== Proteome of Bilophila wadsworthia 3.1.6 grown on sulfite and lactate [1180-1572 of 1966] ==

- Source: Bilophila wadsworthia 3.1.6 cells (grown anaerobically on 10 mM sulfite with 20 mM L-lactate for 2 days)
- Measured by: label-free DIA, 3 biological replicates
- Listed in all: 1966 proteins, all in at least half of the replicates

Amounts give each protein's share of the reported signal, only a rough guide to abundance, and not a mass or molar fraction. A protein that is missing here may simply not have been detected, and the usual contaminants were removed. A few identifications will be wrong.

1180. 2563291650 ferrous iron transport protein B | 51 ppm
1181. 2563291747 alcohol dehydrogenase | 51 ppm
1182. 2563291942 hypothetical protein | 51 ppm
1183. 2563290184 tRNA-2-methylthio-N6-dimethylallyladenosine synthase | 50 ppm
1184. 2563293352 membrane fusion protein, adhesin transport system | 50 ppm
1185. 2563290540 hypothetical protein | 50 ppm
1186. 2563293300 alanine racemase | 50 ppm
1187. 2563291345 3'-5' exoribonuclease | 50 ppm
1188. 2563290678 hypothetical protein | 50 ppm
1189. 2563289884 P-type E1-E2 ATPase/heavy metal translocating P-type ATPase | 50 ppm
1190. 2563291771 AdoMet-dependent heme synthase | 50 ppm
1191. 2563290523 TRAP-type transport system periplasmic protein | 50 ppm
1192. 2563291273 HSP20 family protein | 50 ppm
1193. 2563290703 amino acid transporter | 50 ppm
1194. 2563291900 GMP synthase (glutamine-hydrolysing) | 49 ppm
1195. 2563292003 phosphoribosylglycinamide formyltransferase 1 | 49 ppm
1196. 2563292499 GntR family transcriptional regulator, transcriptional repressor for pyruvate dehydrogenase complex | 49 ppm
1197. 2563292152 succinyl-CoA synthetase beta subunit | 49 ppm
1198. 2563292475 hypothetical protein | 49 ppm
1199. 2563290755 nicotinamidase-related amidase | 49 ppm
1200. 2563291690 nitroreductase | 49 ppm
1201. 2563291622 phosphopantothenoylcysteine decarboxylase / phosphopantothenate---cysteine ligase | 49 ppm
1202. 2563291641 XRE family transcriptional regulator, regulator of sulfur utilization | 49 ppm
1203. 2563291912 general secretion pathway protein G | 48 ppm
1204. 2563291408 transcriptional regulator with PAS, ATPase and Fis domain | 48 ppm
1205. 2563292513 ABC-type nitrate/sulfonate/bicarbonate transport system substrate-binding protein | 48 ppm
1206. 2563291039 two-component system, NtrC family, nitrogen regulation response regulator NtrX | 48 ppm
1207. 2563292669 uncharacterized protein | 48 ppm
1208. 2563290244 hypothetical protein | 48 ppm
1209. 2563291199 polar amino acid transport system permease protein | 48 ppm
1210. 2563291414 alanine or glycine:cation symporter, AGCS family | 48 ppm
1211. 2563290255 hypothetical protein | 48 ppm
1212. 2563289723 TRAP-type transport system periplasmic protein | 48 ppm
1213. 2563293008 cysteine desulfurase family protein (TIGR01976 family) | 47 ppm
1214. 2563290549 hypothetical protein | 47 ppm
1215. 2563291436 thiol-disulfide isomerase/thioredoxin | 47 ppm
1216. 2563289880 helix-turn-helix protein | 47 ppm
1217. 2563293016 ABC-type nitrate/sulfonate/bicarbonate transport system ATPase subunit | 47 ppm
1218. 2563291934 GTP diphosphokinase / guanosine-3',5'-bis(diphosphate) 3'-diphosphatase | 47 ppm
1219. 2563289982 DNA-binding IclR family transcriptional regulator | 47 ppm
1220. 2563292885 diguanylate cyclase (GGDEF)-like protein | 47 ppm
1221. 2563292956 type VI secretion system protein ImpA | 46 ppm
1222. 2563291108 hypothetical protein | 46 ppm
1223. 2563293439 G3E family GTPase | 46 ppm
1224. 2563290359 hypothetical protein | 46 ppm
1225. 2563290008 zinc resistance-associated protein | 46 ppm
1226. 2563290006 two-component system, NtrC family, sensor histidine kinase HydH | 46 ppm
1227. 2563290546 uncharacterized protein DUF4384 | 46 ppm
1228. 2563291337 predicted N-acetyltransferase YhbS | 46 ppm
1229. 2563289786 ParB-like chromosome segregation protein Spo0J | 46 ppm
1230. 2563290891 preprotein translocase subunit SecE | 46 ppm
1231. 2563291446 fatty-acyl-CoA synthase | 46 ppm
1232. 2563292202 (S)-ureidoglycine aminohydrolase | 46 ppm
1233. 2563293249 hypothetical protein | 45 ppm
1234. 2563291585 phosphodiester glycosidase | 45 ppm
1235. 2563291081 two-component system, NtrC family, response regulator | 45 ppm
1236. 2563290933 hypothetical protein | 45 ppm
1237. 2563291973 UDP-N-acetylmuramate dehydrogenase | 45 ppm
1238. 2563293155 cytoskeleton protein RodZ | 45 ppm
1239. 2563290026 ethanolamine ammonia-lyase large subunit | 45 ppm
1240. 2563292900 aldose 1-epimerase | 45 ppm
1241. 2563291706 nicotinamidase-related amidase | 45 ppm
1242. 2563290559 AAA domain-containing protein | 45 ppm
1243. 2563292402 Na+/H+-dicarboxylate symporter | 45 ppm
1244. 2563291368 PLP dependent protein | 44 ppm
1245. 2563291069 acyl-CoA thioester hydrolase | 44 ppm
1246. 2563290861 glycosyltransferase involved in cell wall biosynthesis | 44 ppm
1247. 2563290518 nitroreductase | 44 ppm
1248. 2563291967 UDP-N-acetylmuramoyl-tripeptide--D-alanyl-D-alanine ligase | 44 ppm
1249. 2563292981 nicotinate-nucleotide--dimethylbenzimidazole phosphoribosyltransferase | 44 ppm
1250. 2563292183 methylated-DNA-[protein]-cysteine S-methyltransferase | 44 ppm
1251. 2563290670 major capsid protein | 44 ppm
1252. 2563291725 biofilm protein TabA | 44 ppm
1253. 2563293083 indolepyruvate ferredoxin oxidoreductase, alpha subunit | 44 ppm
1254. 2563293077 3-methylornithyl-N6-L-lysine dehydrogenase | 43 ppm
1255. 2563292395 ATP-dependent RNA helicase DeaD | 43 ppm
1256. 2563291573 elongation factor G | 43 ppm
1257. 2563290901 queuine tRNA-ribosyltransferase | 43 ppm
1258. 2563292070 NlpC/P60 family protein | 43 ppm
1259. 2563291275 histidinol-phosphate aminotransferase | 43 ppm
1260. 2563290229 type III secretion protein V | 43 ppm
1261. 2563292930 3-hydroxyisobutyrate dehydrogenase-like beta-hydroxyacid dehydrogenase | 43 ppm
1262. 2563292400 demethylmenaquinone methyltransferase / 2-methoxy-6-polyprenyl-1,4-benzoquinol methylase | 43 ppm
1263. 2563290433 Ni/Fe-hydrogenase subunit HybB-like protein | 43 ppm
1264. 2563289956 predicted outer membrane repeat protein | 43 ppm
1265. 2563292690 D-aminopeptidase | 43 ppm
1266. 2563290455 Lrp/AsnC family transcriptional regulator, regulator for asnA, asnC and gidA | 43 ppm
1267. 2563290777 sulfur carrier protein | 43 ppm
1268. 2563290747 ADP-L-glycero-D-manno-heptose 6-epimerase | 43 ppm
1269. 2563293448 Xaa-Pro aminopeptidase | 42 ppm
1270. 2563293360 deoxyribonuclease IV | 42 ppm
1271. 2563291651 prepilin-type N-terminal cleavage/methylation domain-containing protein | 42 ppm
1272. 2563289926 formate dehydrogenase iron-sulfur subunit | 42 ppm
1273. 2563293136 pantetheine-phosphate adenylyltransferase | 42 ppm
1274. 2563290714 tRNA pseudouridine55 synthase | 42 ppm
1275. 2563290924 GGDEF domain-containing protein | 42 ppm
1276. 2563292368 molybdopterin molybdotransferase | 42 ppm
1277. 2563290544 hypothetical protein | 42 ppm
1278. 2563290666 capsid assembly protein | 42 ppm
1279. 2563292236 hydrogenase nickel incorporation protein HypB | 42 ppm
1280. 2563293275 serine dehydrogenase proteinase | 42 ppm
1281. 2563291644 phospholipid/cholesterol/gamma-HCH transport system ATP-binding protein | 42 ppm
1282. 2563293150 uncharacterized protein | 42 ppm
1283. 2563291536 sirohydrochlorin cobaltochelatase | 41 ppm
1284. 2563293349 glycosyltransferase involved in cell wall biosynthesis | 41 ppm
1285. 2563290814 pyrroline-5-carboxylate reductase | 41 ppm
1286. 2563290746 long-chain fatty acid transport protein | 41 ppm
1287. 2563290050 putative ATPase | 41 ppm
1288. 2563290132 GAF domain-containing protein | 41 ppm
1289. 2563289693 uncharacterized protein | 41 ppm
1290. 2563291795 PncC family amidohydrolase | 41 ppm
1291. 2563291336 prephenate dehydrogenase | 41 ppm
1292. 2563291477 sn-glycerol 3-phosphate transport system permease protein | 41 ppm
1293. 2563291564 16S rRNA (adenine1518-N6/adenine1519-N6)-dimethyltransferase | 41 ppm
1294. 2563291012 formate hydrogenlyase subunit 4 | 41 ppm
1295. 2563289671 4-(gamma-glutamylamino)butanal dehydrogenase | 41 ppm
1296. 2563291262 endonuclease III | 41 ppm
1297. 2563292983 adenosylcobalamin phosphodiesterase | 41 ppm
1298. 2563290857 branched-chain amino acid aminotransferase | 40 ppm
1299. 2563291891 3-oxoacyl-[acyl-carrier-protein] synthase III | 40 ppm
1300. 2563291824 hypothetical protein | 40 ppm
1301. 2563290562 DNA methylase | 40 ppm
1302. 2563290980 menaquinone reductase, integral membrane subunit | 40 ppm
1303. 2563290866 tRNA uridine 5-carboxymethylaminomethyl modification enzyme | 40 ppm
1304. 2563293056 GntR family transcriptional regulator, transcriptional repressor for pyruvate dehydrogenase complex | 39 ppm
1305. 2563291901 phosphate transport system ATP-binding protein | 39 ppm
1306. 2563290547 cell filamentation protein, protein adenylyltransferase | 39 ppm
1307. 2563292733 antitoxin YefM | 39 ppm
1308. 2563290782 carbon starvation protein CstA | 39 ppm
1309. 2563291308 sulfate permease, SulP family | 39 ppm
1310. 2563293149 uncharacterized protein | 39 ppm
1311. 2563292035 MtaA/CmuA family methyltransferase | 39 ppm
1312. 2563291253 3-deoxy-D-manno-octulosonic-acid transferase | 39 ppm
1313. 2563292456 hypothetical protein | 38 ppm
1314. 2563292362 sporulation related protein | 38 ppm
1315. 2563291739 hypothetical protein | 38 ppm
1316. 2563291574 hypothetical protein | 38 ppm
1317. 2563290452 glycine cleavage system P protein (glycine dehydrogenase) subunit 1 | 38 ppm
1318. 2563291400 acyl-CoA reductase-like NAD-dependent aldehyde dehydrogenase | 38 ppm
1319. 2563291114 hypothetical protein | 38 ppm
1320. 2563292251 ferredoxin hydrogenase large subunit | 38 ppm
1321. 2563292786 TRAP-type transport system periplasmic protein | 38 ppm
1322. 2563292550 (2R)-sulfolactate sulfo-lyase subunit alpha | 38 ppm
1323. 2563289653 phage repressor protein C with HTH and peptisase S24 domain | 38 ppm
1324. 2563289778 putative exonuclease RdgC | 38 ppm
1325. 2563291649 Fe2+ transport system protein FeoA | 38 ppm
1326. 2563292979 adenosylcobyric acid synthase | 38 ppm
1327. 2563293143 hypothetical protein | 38 ppm
1328. 2563292538 uncharacterized protein | 38 ppm
1329. 2563291730 7-cyano-7-deazaguanine reductase | 38 ppm
1330. 2563291442 uncharacterized protein (TIGR00375 family) | 37 ppm
1331. 2563293081 phage repressor protein C with HTH and peptisase S24 domain | 37 ppm
1332. 2563291307 glutamine transport system permease protein | 37 ppm
1333. 2563290849 cytochrome c-type biogenesis protein CcmF | 37 ppm
1334. 2563293313 holliday junction DNA helicase RuvA | 37 ppm
1335. 2563291801 TRAP-type transport system large permease protein | 37 ppm
1336. 2563290740 uncharacterized protein DUF4124 | 37 ppm
1337. 2563290142 octaprenyl-diphosphate synthase | 37 ppm
1338. 2563291981 cytochrome c553 | 37 ppm
1339. 2563293438 biopolymer transport protein ExbB | 37 ppm
1340. 2563292383 3-deoxy-D-manno-octulosonate 8-phosphate phosphatase (KDO 8-P phosphatase) | 37 ppm
1341. 2563289894 flavodoxin-like protein | 37 ppm
1342. 2563292185 lipoyl synthase | 37 ppm
1343. 2563293417 DNA-binding MarR family transcriptional regulator | 37 ppm
1344. 2563290183 2-keto-4-pentenoate hydratase/2-oxohepta-3-ene-1,7-dioic acid hydratase in catechol pathway | 36 ppm
1345. 2563291700 CRP-like cAMP-binding protein | 36 ppm
1346. 2563290613 peptide methionine sulfoxide reductase msrA/msrB | 36 ppm
1347. 2563291764 exoribonuclease II | 36 ppm
1348. 2563292367 phospholipid-binding lipoprotein MlaA | 36 ppm
1349. 2563291514 branched-chain amino acid transport system ATP-binding protein | 36 ppm
1350. 2563292484 hypothetical protein | 36 ppm
1351. 2563290713 tRNA threonylcarbamoyladenosine biosynthesis protein TsaE | 36 ppm
1352. 2563291122 hypothetical protein | 36 ppm
1353. 2563291846 tRNA/rRNA methyltransferase | 36 ppm
1354. 2563291472 MarR family transcriptional regulator, organic hydroperoxide resistance regulator | 36 ppm
1355. 2563293135 16S rRNA (guanine966-N2)-methyltransferase | 36 ppm
1356. 2563290445 D-sedoheptulose 7-phosphate isomerase | 36 ppm
1357. 2563291786 uncharacterized membrane protein | 36 ppm
1358. 2563290824 preprotein translocase subunit SecY | 36 ppm
1359. 2563291276 cytidylate kinase/molybdenum cofactor biosynthesis protein MoaC,TIGR00581 | 36 ppm
1360. 2563293104 hypothetical protein | 36 ppm
1361. 2563290639 dihydrolipoyl dehydrogenase | 36 ppm
1362. 2563293189 AMP-polyphosphate phosphotransferase | 36 ppm
1363. 2563291232 hypothetical protein | 36 ppm
1364. 2563290916 chorismate mutase / prephenate dehydratase | 36 ppm
1365. 2563291112 hypothetical protein | 36 ppm
1366. 2563292457 hypothetical protein | 36 ppm
1367. 2563292059 nitroreductase | 36 ppm
1368. 2563292135 integrase | 36 ppm
1369. 2563290854 cytochrome c-type biogenesis protein CcmH/NrfG | 36 ppm
1370. 2563293302 hypothetical protein | 36 ppm
1371. 2563290565 hypothetical protein | 36 ppm
1372. 2563289912 Ppx/GppA phosphatase family protein | 35 ppm
1373. 2563292799 predicted RNase H-like HicB family nuclease | 35 ppm
1374. 2563291954 polar amino acid transport system permease protein | 35 ppm
1375. 2563292869 multimeric flavodoxin WrbA | 35 ppm
1376. 2563293256 hypothetical protein | 35 ppm
1377. 2563292471 secondary thiamine-phosphate synthase enzyme | 35 ppm
1378. 2563291378 uncharacterized protein DUF1653 | 35 ppm
1379. 2563293386 DNA-binding NtrC family response regulator | 35 ppm
1380. 2563290880 membrane fusion protein YbhG | 35 ppm
1381. 2563291418 regulatory ArsR family protein | 35 ppm
1382. 2563290598 uncharacterized protein DUF5682 | 35 ppm
1383. 2563291557 bifunctional oligoribonuclease and PAP phosphatase NrnA | 35 ppm
1384. 2563291537 nitronate monooxygenase | 35 ppm
1385. 2563289690 hypothetical protein | 35 ppm
1386. 2563291886 dCMP deaminase | 35 ppm
1387. 2563292338 phosphoglycolate phosphatase | 35 ppm
1388. 2563292863 DeoR/GlpR family transcriptional regulator of sugar metabolism | 35 ppm
1389. 2563291617 hypothetical protein | 35 ppm
1390. 2563291333 LL-diaminopimelate aminotransferase | 35 ppm
1391. 2563291844 16S rRNA (guanine527-N7)-methyltransferase | 34 ppm
1392. 2563291989 DNA-binding response OmpR family regulator | 34 ppm
1393. 2563291181 predicted CoA-substrate-specific enzyme activase | 34 ppm
1394. 2563291097 putative transferase (TIGR04331 family) | 34 ppm
1395. 2563293363 tRNA (guanosine-2'-O-)-methyltransferase | 34 ppm
1396. 2563291438 hypoxanthine phosphoribosyltransferase | 34 ppm
1397. 2563292337 hypothetical protein | 34 ppm
1398. 2563290058 CRP-like cAMP-binding protein | 34 ppm
1399. 2563289713 ABC-type nitrate/sulfonate/bicarbonate transport system substrate-binding protein | 34 ppm
1400. 2563290390 4-carboxymuconolactone decarboxylase | 34 ppm
1401. 2563292091 rhodanese-related sulfurtransferase | 34 ppm
1402. 2563291768 tRNA-uridine 2-sulfurtransferase | 34 ppm
1403. 2563293044 inner membrane protein | 34 ppm
1404. 2563293329 acetyl-CoA carboxylase carboxyltransferase alpha subunit | 33 ppm
1405. 2563290915 23S rRNA (adenine2503-C2)-methyltransferase | 33 ppm
1406. 2563292989 diguanylate cyclase (GGDEF)-like protein | 33 ppm
1407. 2563291580 GTP cyclohydrolase IB | 33 ppm
1408. 2563293353 ATP-binding cassette, subfamily C, bacterial LapB | 33 ppm
1409. 2563290957 PAS domain S-box-containing protein | 33 ppm
1410. 2563289864 hypothetical protein | 33 ppm
1411. 2563292918 diguanylate cyclase (GGDEF)-like protein | 33 ppm
1412. 2563292609 hypothetical protein | 33 ppm
1413. 2563291741 hypothetical protein | 33 ppm
1414. 2563290103 regulator of cell morphogenesis and NO signaling | 33 ppm
1415. 2563290212 type III secretion protein F | 33 ppm
1416. 2563290327 aldehyde oxidoreductase | 33 ppm
1417. 2563293311 thymidylate synthase (FAD) | 33 ppm
1418. 2563290660 hypothetical protein | 33 ppm
1419. 2563293376 uncharacterized protein YbaP (TraB family) | 33 ppm
1420. 2563293231 regulatory protein CII | 33 ppm
1421. 2563291380 4-hydroxy-3-methylbut-2-en-1-yl diphosphate reductase | 33 ppm
1422. 2563292397 histidine triad (HIT) family protein | 33 ppm
1423. 2563291525 thiosulfate reductase / polysulfide reductase chain A | 33 ppm
1424. 2563291715 undecaprenyl-diphosphatase | 33 ppm
1425. 2563291734 geranylgeranyl diphosphate synthase, type II | 32 ppm
1426. 2563289962 arylsulfotransferase ASST | 32 ppm
1427. 2563291241 lipopolysaccharide export system permease protein | 32 ppm
1428. 2563291084 D-glycero-beta-D-manno-heptose-7-phosphate kinase | 32 ppm
1429. 2563290522 PAS domain S-box-containing protein | 32 ppm
1430. 2563290339 hypothetical protein | 32 ppm
1431. 2563291346 5'/3'-nucleotidase | 32 ppm
1432. 2563292121 small ribosomal subunit Rsm22 | 32 ppm
1433. 2563290278 hypothetical protein | 32 ppm
1434. 2563290657 predicted kinase | 32 ppm
1435. 2563290991 spermidine/putrescine transport system ATP-binding protein | 32 ppm
1436. 2563292895 3-hydroxyisobutyrate dehydrogenase-like beta-hydroxyacid dehydrogenase | 32 ppm
1437. 2563293364 ATP-binding cassette, subfamily F, member 3 | 31 ppm
1438. 2563290638 hypothetical protein | 31 ppm
1439. 2563292559 hypothetical protein | 31 ppm
1440. 2563291373 hydrogenase expression/formation protein HypD | 31 ppm
1441. 2563290145 4-hydroxymandelate oxidase | 31 ppm
1442. 2563290846 magnesium and cobalt exporter, CNNM family | 31 ppm
1443. 2563293028 chromosome partitioning protein | 31 ppm
1444. 2563293445 trans-2,3-dihydro-3-hydroxyanthranilate isomerase | 31 ppm
1445. 2563292287 autotransporter-associated beta strand protein | 31 ppm
1446. 2563292043 hypothetical protein | 31 ppm
1447. 2563293394 GNAT acetyltransferase-like protein | 31 ppm
1448. 2563292375 uncharacterized protein | 31 ppm
1449. 2563291314 probable rRNA maturation factor | 31 ppm
1450. 2563293278 hypothetical protein | 30 ppm
1451. 2563290732 ATP-dependent Clp protease adaptor protein ClpS | 30 ppm
1452. 2563291294 biopolymer transport protein TolR | 30 ppm
1453. 2563291322 5'-nucleotidase / UDP-sugar diphosphatase | 30 ppm
1454. 2563291750 diadenylate cyclase | 30 ppm
1455. 2563291972 UDP-N-acetylmuramate--alanine ligase | 30 ppm
1456. 2563292739 Cro/C1-type helix-turn-helix DNA-binding protein | 30 ppm
1457. 2563290721 type IV pilus assembly protein PilB | 30 ppm
1458. 2563290605 DNA-binding NtrC family response regulator | 30 ppm
1459. 2563292409 hydrogenase large subunit | 30 ppm
1460. 2563290926 imidazole glycerol-phosphate synthase subunit HisH | 30 ppm
1461. 2563292933 6-phosphofructokinase 1 | 30 ppm
1462. 2563292685 putative tricarboxylic transport membrane protein | 30 ppm
1463. 2563293105 hypothetical protein | 30 ppm
1464. 2563290911 ribosomal protein S12 methylthiotransferase | 29 ppm
1465. 2563293492 DNA-binding protein HU-beta | 29 ppm
1466. 2563292960 ImcF (intracellular multiplication and macrophage-killing)-related protein | 29 ppm
1467. 2563291869 Cys-tRNA(Pro)/Cys-tRNA(Cys) deacylase | 29 ppm
1468. 2563291530 F-type H+-transporting ATPase subunit a | 29 ppm
1469. 2563290021 hypothetical protein | 29 ppm
1470. 2563291168 glutamate racemase | 29 ppm
1471. 2563289976 glycine/sarcosine/betaine reductase complex component C subunit beta | 29 ppm
1472. 2563291431 hypothetical protein | 29 ppm
1473. 2563290942 hypothetical protein | 29 ppm
1474. 2563293050 lactate permease | 29 ppm
1475. 2563291009 phage repressor protein C with HTH and peptisase S24 domain | 29 ppm
1476. 2563291777 undecaprenyl diphosphate synthase | 29 ppm
1477. 2563291733 1-deoxy-D-xylulose-5-phosphate synthase | 29 ppm
1478. 2563290879 ABC-type multidrug transport system ATPase subunit | 29 ppm
1479. 2563291468 glycerate 2-kinase | 29 ppm
1480. 2563292668 uncharacterized protein | 29 ppm
1481. 2563290869 ribosomal protein S12 methylthiotransferase accessory factor | 29 ppm
1482. 2563292069 exodeoxyribonuclease V alpha subunit | 29 ppm
1483. 2563293187 hypothetical protein | 29 ppm
1484. 2563289913 exopolyphosphatase / guanosine-5'-triphosphate,3'-diphosphate pyrophosphatase | 29 ppm
1485. 2563292114 (E)-4-hydroxy-3-methylbut-2-enyl-diphosphate synthase | 29 ppm
1486. 2563292984 adenosylcobinamide kinase / adenosylcobinamide-phosphate guanylyltransferase | 29 ppm
1487. 2563291343 ribonuclease HI | 29 ppm
1488. 2563291688 hypothetical protein | 28 ppm
1489. 2563291965 cell division protein FtsI (penicillin-binding protein 3) | 28 ppm
1490. 2563290189 glycine cleavage system transcriptional repressor | 28 ppm
1491. 2563290206 ATP synthase in type III secretion protein N | 28 ppm
1492. 2563289857 hypothetical protein | 28 ppm
1493. 2563293053 lactate permease | 28 ppm
1494. 2563290481 hypothetical protein | 28 ppm
1495. 2563293325 adenylate cyclase | 28 ppm
1496. 2563292184 glucokinase | 28 ppm
1497. 2563292005 hypothetical protein | 28 ppm
1498. 2563292144 type I restriction modification DNA specificity protein | 28 ppm
1499. 2563292818 hypothetical protein | 28 ppm
1500. 2563293082 acyl-CoA synthetase (NDP forming) | 28 ppm
1501. 2563292084 transcriptional regulatory protein RtcR | 28 ppm
1502. 2563291066 succinate dehydrogenase subunit C | 27 ppm
1503. 2563293457 DNA-binding IclR family transcriptional regulator | 27 ppm
1504. 2563293180 uncharacterized protein DUF4390 | 27 ppm
1505. 2563290855 hypothetical protein | 27 ppm
1506. 2563293169 ethanolamine utilization protein EutP | 27 ppm
1507. 2563289974 glycine reductase complex component B subunit gamma | 27 ppm
1508. 2563291697 DNA polymerase I | 27 ppm
1509. 2563291248 diaminopropionate ammonia-lyase | 27 ppm
1510. 2563292700 DNA/RNA-binding domain of Phe-tRNA-synthetase-like protein | 27 ppm
1511. 2563291000 regulatory ArsR family protein | 27 ppm
1512. 2563291116 putative ABC transport system ATP-binding protein | 27 ppm
1513. 2563291187 hypothetical protein | 27 ppm
1514. 2563292470 PAS domain S-box-containing protein/diguanylate cyclase (GGDEF)-like protein | 27 ppm
1515. 2563291113 hypothetical protein | 27 ppm
1516. 2563292957 type VI secretion system VasD/TssJ family lipoprotein | 27 ppm
1517. 2563290676 collagen triple helix repeat protein | 27 ppm
1518. 2563291643 MlaD protein | 26 ppm
1519. 2563293110 hypothetical protein | 26 ppm
1520. 2563291775 1-deoxy-D-xylulose-5-phosphate reductoisomerase | 26 ppm
1521. 2563290737 twitching motility protein PilT | 26 ppm
1522. 2563290133 rod shape-determining protein MreB and related proteins | 26 ppm
1523. 2563293312 holliday junction DNA helicase RuvB | 26 ppm
1524. 2563292692 glutathione transport system permease protein | 26 ppm
1525. 2563292646 uncharacterized protein | 26 ppm
1526. 2563293372 chromosome partitioning protein | 26 ppm
1527. 2563289677 phage/conjugal plasmid C-4 type zinc finger TraR family protein | 26 ppm
1528. 2563289969 gluconate 2-dehydrogenase alpha chain | 26 ppm
1529. 2563291763 acyl phosphate:glycerol-3-phosphate acyltransferase | 26 ppm
1530. 2563290938 hypothetical protein | 26 ppm
1531. 2563292211 tRNA(Arg) A34 adenosine deaminase TadA | 26 ppm
1532. 2563290802 uncharacterized protein | 26 ppm
1533. 2563292248 H+/Na+-translocating ferredoxin:NAD+ oxidoreductase subunit C | 25 ppm
1534. 2563290695 nickel transport protein | 25 ppm
1535. 2563292904 tripartite ATP-independent transporter DctP family solute receptor | 25 ppm
1536. 2563292934 DNA-binding LacI/PurR family transcriptional regulator | 25 ppm
1537. 2563292671 hypothetical protein | 25 ppm
1538. 2563291050 trk/ktr system potassium uptake protein | 25 ppm
1539. 2563290947 phage I-like protein | 25 ppm
1540. 2563290492 selenium-dependent xanthine dehydrogenase | 25 ppm
1541. 2563290314 hypothetical protein | 25 ppm
1542. 2563290960 TRAP-type transport system periplasmic protein | 25 ppm
1543. 2563293404 methyltransferase family protein | 25 ppm
1544. 2563291930 Nif-specific regulatory protein | 25 ppm
1545. 2563290962 glycyl-radical enzyme activating protein | 25 ppm
1546. 2563291819 cation diffusion facilitator family transporter | 25 ppm
1547. 2563291019 UDP-2,3-diacylglucosamine hydrolase | 25 ppm
1548. 2563293455 indolepyruvate ferredoxin oxidoreductase, beta subunit | 25 ppm
1549. 2563291051 K+:H+ antiporter | 25 ppm
1550. 2563291021 hypothetical protein | 25 ppm
1551. 2563289696 ADP-dependent NAD(P)H-hydrate dehydratase / NAD(P)H-hydrate epimerase | 25 ppm
1552. 2563292480 predicted amidohydrolase YtcJ | 24 ppm
1553. 2563293365 tRNA (adenine57-N1/adenine58-N1)-methyltransferase catalytic subunit | 24 ppm
1554. 2563290502 U32 family peptidase | 24 ppm
1555. 2563291925 nicotinate-nucleotide adenylyltransferase | 24 ppm
1556. 2563292465 putative tricarboxylic transport membrane protein | 24 ppm
1557. 2563291236 UDP-N-acetylglucosamine 2-epimerase (non-hydrolysing) | 24 ppm
1558. 2563291087 23S rRNA pseudouridine1911/1915/1917 synthase | 24 ppm
1559. 2563291501 ribonucleoside-diphosphate reductase alpha chain | 24 ppm
1560. 2563292213 catechol 2,3-dioxygenase-like lactoylglutathione lyase family enzyme | 24 ppm
1561. 2563292666 2,4-dienoyl-CoA reductase-like NADH-dependent reductase (Old Yellow Enzyme family) | 24 ppm
1562. 2563293031 DNA-binding transcriptional LysR family regulator | 24 ppm
1563. 2563291521 dTDP-glucose 4,6-dehydratase | 24 ppm
1564. 2563293393 perosamine synthetase | 24 ppm
1565. 2563292132 tRNA(Arg) A34 adenosine deaminase TadA | 24 ppm
1566. 2563292034 methylamine---corrinoid protein Co-methyltransferase | 24 ppm
1567. 2563293071 DNA-binding GntR family transcriptional regulator | 24 ppm
1568. 2563292945 biotin synthase | 24 ppm
1569. 2563292665 uncharacterized protein | 24 ppm
1570. 2563291392 apolipoprotein N-acyltransferase | 24 ppm
1571. 2563291224 glycosyltransferase involved in cell wall biosynthesis | 24 ppm
1572. 2563293005 uncharacterized protein | 24 ppm